# PS 17:1_18:1

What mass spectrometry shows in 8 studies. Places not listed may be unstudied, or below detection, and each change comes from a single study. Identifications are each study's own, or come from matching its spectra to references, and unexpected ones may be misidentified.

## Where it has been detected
basal ganglia (Mus musculus)  2 studies
cerebellum (Mus musculus)  2 studies
cerebral cortex (Mus musculus)  2 studies
hippocampus (Mus musculus)  2 studies
hypothalamus (Mus musculus)  2 studies
medulla (Mus musculus)  2 studies
midbrain (Mus musculus)  2 studies
olfactory bulb (Mus musculus)  2 studies
pons (Mus musculus)  2 studies
thalamus (Mus musculus)  2 studies
tongue (Homo sapiens)  1 study
A375 cells (Homo sapiens)  1 study
U2OS cells (Homo sapiens)  1 study
MIA PaCa-2 cells (Homo sapiens)  1 study
blood (Homo sapiens)  1 study
ear skin (Mus musculus)  1 study

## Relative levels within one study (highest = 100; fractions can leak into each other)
Mus musculus: cerebral cortex 100, midbrain 97, hippocampus 95, olfactory bulb 85, down to medulla 33

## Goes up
human A375 melanoma cells | vemurafenib-resistant vs parental | 1.9x (n=4)